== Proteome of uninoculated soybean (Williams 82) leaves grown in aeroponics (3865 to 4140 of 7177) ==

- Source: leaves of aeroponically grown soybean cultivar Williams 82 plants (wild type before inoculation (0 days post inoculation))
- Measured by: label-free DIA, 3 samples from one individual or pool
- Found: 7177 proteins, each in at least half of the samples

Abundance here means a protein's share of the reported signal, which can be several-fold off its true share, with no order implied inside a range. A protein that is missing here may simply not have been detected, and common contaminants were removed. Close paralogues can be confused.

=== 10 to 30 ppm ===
- A0A0R0EX78 – Phosphoribulokinase/uridine kinase domain-containing protein
- A0A0R0FFK8 – PPM-type phosphatase domain-containing protein
- A0A0R0G0J0 – non-specific serine/threonine protein kinase
- A0A0R0G5M8 – Carbonic anhydrase
- A0A0R0H0L0 – Annexin
- A0A0R0HVZ4 – Exocyst subunit Exo70 family protein
- A0A0R0I1T7 – Pseudouridine-5'-phosphate glycosidase
- A0A0R0IFW8 – ABC transporter B family member 28
- A0A0R0IGI3 – FRIGIDA-like protein
- A0A0R0IR25 – C2H2-type domain-containing protein
- A0A0R0IUA4 – Pinin/SDK/MemA protein domain-containing protein
- A0A0R0J475 – Dipeptidylpeptidase IV N-terminal domain-containing protein
- A0A0R0JDE2 – Protein KAKU4
- A0A0R0JGL3 – Protein PLASTID TRANSCRIPTIONALLY ACTIVE 7
- A0A0R0JYG7 – Protein kinase domain-containing protein
- A0A0R0K3K3 – Polyadenylate-binding protein
- A0A0R4J5Y3 – Uridine kinase
- A0A368UIA6 – AMP-dependent synthetase/ligase domain-containing protein
- C6T4F7 – Prefoldin subunit 2
- C6TAF0 – Mitochondrial import inner membrane translocase subunit Tim21
- C6TCR7 – Protein disulfide isomerase family protein
- C6TIZ1 – AT-hook motif nuclear-localized protein
- C6TJ15 – ER membrane protein complex subunit 10
- C6TJ58 – MIR domain-containing protein
- CHI1B2/CHI1B1 – Chalcone--flavanone isomerase 1B-2 [Q53B70]
- CYP35 – peptidylprolyl isomerase [I1LTT0]
- EIF5A – Eukaryotic translation initiation factor 5A [C6ZHS3]
- GLYMA_01G018400 – Transcription factor [A0A0R0LAI5]
- GLYMA_01G075400 – Tr-type G domain-containing protein [I1J6F0]
- GLYMA_01G109500 – SOUL heme-binding family protein [I1J753]
- GLYMA_01G215400 – RmlD-like substrate binding domain-containing protein [K7K549]
- GLYMA_02G213600 – MHD domain-containing protein [K7K9X0]
- GLYMA_02G271900 – Structural maintenance of chromosomes protein [I1JIN1]
- GLYMA_03G198200 – Peptidyl-prolyl cis-trans isomerase [A0A0R4J2Z8]
- GLYMA_04G190200 – Protein-L-isoaspartate O-methyltransferase [A0A0R0KA35]
- GLYMA_05G016100 – Protein CHAPERONE-LIKE PROTEIN OF POR1, chloroplastic [I1K178]
- GLYMA_05G046900 – argininosuccinate synthase [A0A0R0JQZ9]
- GLYMA_05G063900 – Enoyl-CoA hydratase [I1K0U5]
- GLYMA_06G033600 – Peptidase A1 domain-containing protein [K7KSV5]
- GLYMA_06G129400 – Starch synthase, chloroplastic/amyloplastic [I1KAT2]
- GLYMA_06G215400 – Methyltransferase domain-containing protein [I1KDA6]
- GLYMA_06G292800 – DUF1421 domain-containing protein [A0A368UI25]
- GLYMA_07G048800 – caffeate O-methyltransferase [A0A0R4J3N2]
- GLYMA_07G057300 – Histone H2A/H2B/H3 domain-containing protein [I1KHX1]
- GLYMA_07G089800 – Cytochrome P450 CYP736A12 [I1KIV1]
- GLYMA_07G107100 – 3,4-dihydroxy-2-butanone kinase [I1KJA0]
- GLYMA_07G166800 – HpcH/HpaI aldolase/citrate lyase domain-containing protein [A0A0R0J447]
- GLYMA_08G034700 – Protein phosphatase 1 regulatory subunit pprA [A0A0R4J3Q4]
- GLYMA_08G097700 – K Homology domain-containing protein [A0A0R0IQI3]
- GLYMA_08G252600 – UBR-type domain-containing protein [A0A368UHY2]
- GLYMA_09G009300 – Mitochondrial pyruvate carrier [I1KZY3]
- GLYMA_09G068500 – PHD finger protein ALFIN-LIKE [I1L1N8]
- GLYMA_09G186200 – Cytochrome P450 CYP736A12-like [A0A0R0IG49]
- GLYMA_09G278600 – VHS domain-containing protein [A0A368UHR8]
- GLYMA_10G066700 – Fructose-bisphosphate aldolase [I1L983]
- GLYMA_11G222100 – Thylakoid lumenal 15 kDa protein 1, chloroplastic [I1LMI2]
- GLYMA_12G177500 – ABC transporter domain-containing protein [I1LTM3]
- GLYMA_13G062700 – Starch synthase catalytic domain-containing protein [K7LXH7]
- GLYMA_13G094000 – ADP-ribosylation factor-like protein 1 [I1LVU0]
- GLYMA_13G106600 – VOC domain-containing protein [I1LY18]
- GLYMA_13G189400 – Transcription factor CBF/NF-Y/archaeal histone domain-containing protein [I1M0K0]
- GLYMA_13G272200 – BAH domain-containing protein [I1M331]
- GLYMA_15G090300 – Serine carboxypeptidase-like 19 [A0A0R0FYR5]
- GLYMA_15G105100 – DUF3700 domain-containing protein [K7MAQ4]
- GLYMA_15G127400 – cysteine desulfurase [A0A368UH16]
- GLYMA_15G192700 – Ig-like domain-containing protein [A0A368UJK6]
- GLYMA_16G014100 – Pectinesterase [I1MK76]
- GLYMA_16G077700 – SKI-interacting protein SKIP SNW domain-containing protein [A0A368UJA8]
- GLYMA_17G075800 – Lipocalin/cytosolic fatty-acid binding domain-containing protein [I1MT39]
- GLYMA_17G083700 – phenylalanine--tRNA ligase [I1MTB5]
- GLYMA_18G146600 – Kinesin motor domain-containing protein [A0A0R0FC05]
- GLYMA_18G298200 – Enoyl reductase (ER) domain-containing protein [A0A0R4J5U6]
- GLYMA_19G124100 – Histone-lysine N-methyltransferase, H3 lysine-9 specific SUVH1 [A0A368UGF2]
- GLYMA_20G065900 – Heat shock 70 kDa protein 17 [A0A0R0EJN3]
- GSTT1 – Theta class glutathione S-transferase [K7KS35]
- HDA14 – histone deacetylase [I1LTZ2]
- I1JH44 – Glutamyl-tRNA reductase
- I1JHN7 – K Homology domain-containing protein
- I1JI28 – Folylpolyglutamate synthase
- I1JPR3 – Serine/threonine protein phosphatase 2A regulatory subunit
- I1JQ89 – Homeobox domain-containing protein
- I1JRN4 – Serine/threonine-protein kinase BSK1-like TPR repeats domain-containing protein
- I1JXZ5 – Uncharacterized protein
- I1K037 – Histone deacetylase
- I1KA89 – Histone chaperone domain-containing protein
- I1KEV3 – Ras-related protein RABA1f
- I1KGR1 – Uncharacterized protein
- I1KLC4 – MSP domain-containing protein
- I1LIK4 – ABC transporter domain-containing protein
- I1LW70 – SGTA homodimerisation domain-containing protein
- I1LYH7 – t-SNARE coiled-coil homology domain-containing protein
- I1MNF1 – Major facilitator superfamily (MFS) profile domain-containing protein
- I1N3Z5 – 5-amino-6-(5-phosphoribosylamino)uracil reductase
- IMAT1 – Uncharacterized protein [I1N4L2]
- IOMT1 – Isoflavone 4'-O-methyltransferase [A0A0R0GPT0]
- K7KJD2 – S-adenosyl-L-homocysteine hydrolase NAD binding domain-containing protein
- LOC100305549 – Kunitz trypsin inhibitor [C6SVL0]
- LOC100305561 – RRM domain-containing protein [C6SVN2]
- LOC100305597 – G10 protein [C6SVT6]
- LOC100305749 – Thioredoxin domain-containing protein [C6SWI0]
- LOC100305751 – SHSP domain-containing protein [C6SWI2]
- LOC100306046 – UspA domain-containing protein [C6SXR1]
- LOC100499858 – Thioredoxin domain-containing protein [C6SXG3]
- LOC100500006 – C2 domain-containing protein [C6SZA1]
- LOC100526922 – Histone deacetylase complex subunit SAP18 [C6T2R6]
- LOC100527085 – peptide-methionine (S)-S-oxide reductase [C6T389]
- LOC100776240 – Phospholipid/glycerol acyltransferase domain-containing protein [I1KKB5]
- LOC100776524 – Calreticulin [I1LJN2]
- LOC100776699 – Peptidase metallopeptidase domain-containing protein [I1N5Y3]
- LOC100776795 – PPM-type phosphatase domain-containing protein [K7L5D4]
- LOC100776898 – AIG1-type G domain-containing protein [I1LIY4]
- LOC100776918 – Light-harvesting complex-like protein OHP2, chloroplastic [I1NH47]
- LOC100777002 – Cleavage and polyadenylation specificity factor subunit 2 [K7LDR8]
- LOC100777096 – non-specific serine/threonine protein kinase [I1K6C6]
- LOC100777564 – Fe2OG dioxygenase domain-containing protein [A0A0R0KH70]
- LOC100777570 – RRM domain-containing protein [K7LPF1]
- LOC100777597 – Uncharacterized protein [I1LTJ8]
- LOC100777995 – C2 domain-containing protein [K7N2A2]
- LOC100778613 – N-acetyltransferase domain-containing protein [I1JEN2]
- LOC100778776 – Nucleoporin Nup43 [I1MSZ4]
- LOC100778815 – Coatomer subunit delta [I1LF06]
- LOC100778834 – UEV domain-containing protein [I1LIR0]
- LOC100779176 – Glycosyltransferase [I1JMK6]
- LOC100779271 – UBX domain-containing protein [I1KQ73]
- LOC100779365 – Uncharacterized protein [I1N844]
- LOC100779639 – Ycf3-interacting protein 1, chloroplastic [I1KWZ5]
- LOC100779687 – Protein kinase domain-containing protein [K7LJ03]
- LOC100779768 – Clp ATPase C-terminal domain-containing protein [I1KAS9]
- LOC100780006 – Protein ROOT HAIR DEFECTIVE 3 homolog [I1KUU5]
- LOC100780148 – Nucleoporin Nup133/Nup155-like N-terminal domain-containing protein [A0A0R0G7G3]
- LOC100780245 – 30S ribosomal protein S21, chloroplastic [I1N7R4]
- LOC100780296 – STI1 domain-containing protein [I1K0K7]
- LOC100780529 – Transmembrane 9 superfamily member [I1KUU6]
- LOC100780532 – UBX domain-containing protein [K7L948]
- LOC100780552 – Glycosyltransferase [I1J667]
- LOC100780640 – Protein CDI-like [I1LP35]
- LOC100780916 – dolichyl-diphosphooligosaccharide--protein glycotransferase [I1L3V7]
- LOC100780970 – sterol 3beta-glucosyltransferase [K7KDS5]
- LOC100780994 – Smr domain-containing protein [K7KPM1]
- LOC100781090 – RNA helicase [K7MP06]
- LOC100781324 – Protein TPLATE [K7MXC2]
- LOC100781426 – J domain-containing protein [K7L479]
- LOC100781444 – Uncharacterized protein [I1L235]
- LOC100782386 – ABC transporter domain-containing protein [I1LB20]
- LOC100782606 – RRM domain-containing protein [I1JSR0]
- LOC100782659 – Glycoside hydrolase 123 catalytic domain-containing protein [I1K7S9]
- LOC100783972 – FAD dependent oxidoreductase domain-containing protein [I1MVS9]
- LOC100784286 – CNNM transmembrane domain-containing protein [I1MFD9]
- LOC100784576 – Phospholipid scramblase [I1LP93]
- LOC100784611 – SSD domain-containing protein [I1K7C8]
- LOC100784651 – Clathrin heavy chain [I1J8Z9]
- LOC100784849 – Peptidase A1 domain-containing protein [A0A0R0IA82]
- LOC100784850 – Trafficking protein particle complex II-specific subunit 120 homolog [I1MWX3]
- LOC100785252 – AB hydrolase-1 domain-containing protein [I1JQ43]
- LOC100785692 – CBS domain-containing protein [I1MGR7]
- LOC100785709 – Transmembrane 9 superfamily member [I1MQN0]
- LOC100785781 – Acid phosphatase [I1JP67]
- LOC100785788 – GH18 domain-containing protein [I1JKM6]
- LOC100785942 – WPP domain-containing protein [K7LLB1]
- LOC100786700 – cysteine--tRNA ligase [I1K8S4]
- LOC100787814 – ABC transporter domain-containing protein [I1MCJ7]
- LOC100787923 – mannan endo-1,4-beta-mannosidase [I1NBK5]
- LOC100788062 – Late embryogenesis abundant protein LEA-2 subgroup domain-containing protein [A0A0R0HYL4]
- LOC100788066 – GTP-binding protein SAR1A [I1LB56]
- LOC100788248 – Chaperonin CPN60-2, mitochondrial [I1LAL4]
- LOC100788294 – Methyltransferase type 11 domain-containing protein [I1LSB3]
- LOC100788964 – Beta-catenin-like protein 1 N-terminal domain-containing protein [I1MZJ7]
- LOC100789641 – PsbP C-terminal domain-containing protein [I1JDS1]
- LOC100789825 – C2 domain-containing protein [K7LJ53]
- LOC100789877 – DUF668 domain-containing protein [K7N4E2]
- LOC100789909 – NAD(P)-binding domain-containing protein [I1M2V7]
- LOC100790284 – NADH:flavin oxidoreductase/NADH oxidase N-terminal domain-containing protein [K7KSI5]
- LOC100790694 – V-type proton ATPase subunit C [I1JCZ0]
- LOC100791079 – MIF4G domain-containing protein [I1N7Z9]
- LOC100791303 – ATP-dependent Clp protease proteolytic subunit [I1LPJ0]
- LOC100791331 – Rhodanese domain-containing protein [I1KC98]
- LOC100791620 – Ras-related protein RHN1 [A0A0R4J4F2]
- LOC100792131 – Transglutaminase-like domain-containing protein [I1JRM3]
- LOC100792353 – arogenate dehydratase [A0A0R4J4R4]
- LOC100792493 – ATP phosphoribosyltransferase [I1NA38]
- LOC100793198 – Beta-galactosidase [I1LL69]
- LOC100793462 – Glucose-6-phosphate 1-dehydrogenase [I1MLP0]
- LOC100793741 – J domain-containing protein [I1JU07]
- LOC100793920 – Vesicle tethering protein Uso1/P115-like head domain-containing protein [I1N5K6]
- LOC100793964 – Electron transfer flavoprotein subunit alpha [I1KEH3]
- LOC100794568 – Calcium-dependent protein kinase [I1JJA3]
- LOC100795126 – Thioredoxin domain-containing protein [C6TDY7]
- LOC100796511 – ER membrane protein complex subunit 10 [I1N407]
- LOC100796657 – Luc7-like protein 3 [I1L5H8]
- LOC100797094 – LOW protein: ammonium transporter 1-like protein [C6TCG5]
- LOC100797299 – Chorismate mutase [I1LWP2]
- LOC100797877 – carbamoyl-phosphate synthase (glutamine-hydrolyzing) [K7M9L4]
- LOC100799226 – Acyl-coenzyme A oxidase [I1K4K8]
- LOC100799931 – Purple acid phosphatase [G0T437]
- LOC100800090 – Amine oxidase [I1NGE0]
- LOC100800181 – glycerophosphodiester phosphodiesterase [I1MT72]
- LOC100800857 – Phospholipid:diacylglycerol acyltransferase [I1KH92]
- LOC100800917 – Plastid lipid-associated protein/fibrillin conserved domain-containing protein [I1MWI9]
- LOC100801340 – S-adenosyl-L-methionine-dependent methyltransferase [I1JTB4]
- LOC100801609 – Ornithine aminotransferase [I1KRV5]
- LOC100802029 – Glycosyltransferase [I1JPS9]
- LOC100802610 – PCI domain-containing protein [A0A0R0JQT2]
- LOC100802638 – ABC1 atypical kinase-like domain-containing protein [I1M9W9]
- LOC100802921 – Uncharacterized protein [K7MWN7]
- LOC100803218 – Peptidase metallopeptidase domain-containing protein [I1J5F2]
- LOC100803331 – Strictosidine synthase conserved region domain-containing protein [I1KFH2]
- LOC100803404 – Peptidyl-prolyl cis-trans isomerase [C6T9G3]
- LOC100803503 – Peroxidase [I1KEL7]
- LOC100803581 – NADH:flavin oxidoreductase/NADH oxidase N-terminal domain-containing protein [I1MSB3]
- LOC100804019 – Armadillo-like repeats domain-containing protein [I1J414]
- LOC100804545 – Inosine/uridine-preferring nucleoside hydrolase domain-containing protein [I1J416]
- LOC100805519 – Small ribosomal subunit protein eS1 [I1JAS0]
- LOC100805760 – PB1 domain-containing protein [I1JUA6]
- LOC100806079 – magnesium chelatase [I1LAA1]
- LOC100806160 – EF-hand domain-containing protein [I1M3S8]
- LOC100806541 – GDP-L-galactose phosphorylase [G3E7M6]
- LOC100807191 – SAP domain-containing protein [I1NIL0]
- LOC100808086 – Uroporphyrinogen-III synthase [K7KHX5]
- LOC100808125 – protein-disulfide reductase [I1K7G7]
- LOC100808218 – Ig-like domain-containing protein [I1N0Q9]
- LOC100808326 – Carbonic anhydrase [I1KXF9]
- LOC100808523 – Glutathione peroxidase [I1KP95]
- LOC100808578 – Uncharacterized protein [I1LCX5]
- LOC100808951 – Long-chain-alcohol oxidase [I1N9S7]
- LOC100809646 – phosphopyruvate hydratase [I1N1N3]
- LOC100809893 – GrpE protein homolog [I1KA34]
- LOC100810048 – 3-ketoacyl-CoA synthase [I1LR32]
- LOC100810271 – NADH:flavin oxidoreductase/NADH oxidase N-terminal domain-containing protein [I1MBY3]
- LOC100810522 – NADH dehydrogenase [ubiquinone] flavoprotein 1, mitochondrial [I1L7G4]
- LOC100810583 – Receptor-like serine/threonine-protein kinase [K7LVZ6]
- LOC100810799 – sterol 14alpha-demethylase [I1KJM6]
- LOC100811024 – Reticulon-like protein [C6TGW1]
- LOC100811048 – CRAL-TRIO domain-containing protein [I1JDI4]
- LOC100811081 – Malic enzyme [I1JKC3]
- LOC100811980 – Protein kinase domain-containing protein [I1JXE0]
- LOC100812478 – Peroxidase [A0A0R4J2Q9]
- LOC100812667 – Selenoprotein F [I1JEZ8]
- LOC100813175 – FAD-binding PCMH-type domain-containing protein [I1KRB3]
- LOC100813762 – Uncharacterized protein [I1N4L1]
- LOC100814193 – phosphoserine phosphatase [K7KW60]
- LOC100814706 – Aminomethyltransferase folate-binding domain-containing protein [I1K4A3]
- LOC100814878 – Zinc finger ZPR1-type domain-containing protein [I1NDE9]
- LOC100814913 – Secretory carrier-associated membrane protein [I1KF52]
- LOC100814999 – Phosphoinositide phosphatase SAC9 [K7K890]
- LOC100815134 – Uncharacterized protein [I1L566]
- LOC100815202 – DUF760 domain-containing protein [C6TGY6]
- LOC100815224 – Uncharacterized protein [C6TJJ8]
- LOC100815640 – Cytochrome P450 [A0A0R0IRW1]
- LOC100816227 – Glycosyltransferase [I1N1U2]
- LOC100816537 – Potassium channel tetramerisation-type BTB domain-containing protein [I1KSH0]
- LOC100816619 – FAD synthase [I1NAB5]
- LOC100816988 – PABS domain-containing protein [I1JYT8]
- LOC100817203 – Dolichyl-diphosphooligosaccharide--protein glycosyltransferase subunit 1 [I1K7A1]
- LOC100817228 – ATP citrate synthase [I1MJH5]
- LOC100817267 – Protein kinase domain-containing protein [I1L665]
- LOC100817380 – Thylakoid lumenal 17.9 kDa protein, chloroplastic [I1KC20]
- LOC100817971 – Large ribosomal subunit protein uL15/eL18 domain-containing protein [C6T670]
- LOC100818012 – Ubiquitin receptor RAD23 [I1LEX5]
- LOC100818163 – RCK N-terminal domain-containing protein [I1L6M4]
- LOC100818590 – Protein RETICULATA-RELATED 4, chloroplastic [A0A0R0HCH3]
- LOC100818981 – Beta-galactosidase [A0A0R0GAA6]
- LOC100819043 – Dynamin-related protein 5A [I1JAE5]
- LOC100819345 – Import inner membrane translocase subunit [I1KB56]
- LOC100819486 – Eukaryotic translation initiation factor 3 subunit I [A0A0R0GZE2]
- LOC100819754 – Protein kinase domain-containing protein [I1MWJ7]
- LOC100819759 – Glycine-rich protein [I1J5J5]
- LOC100819889 – 4-hydroxy-tetrahydrodipicolinate reductase [I1KHZ8]
- LOC102663900 – Spermidine hydroxycinnamoyl transferase [I1MIW5]
- LOC547734 – Cysteine proteinase [I1L1Q4]
- MGD A – Probable monogalactosyldiacylglycerol synthase, chloroplastic [Q9FZL4]
- nad5 – NADH-ubiquinone oxidoreductase chain 5 [M1FIP8]
- P50346 – Large ribosomal subunit protein uL10
- PTI1B – Protein kinase domain-containing protein [K7MJV2]
- rpoB – DNA-directed RNA polymerase subunit beta [Q8HVY5]
- TIC214 – Protein TIC 214 [Q2PMP0]
- WIN – Wound-induced protein [Q02243]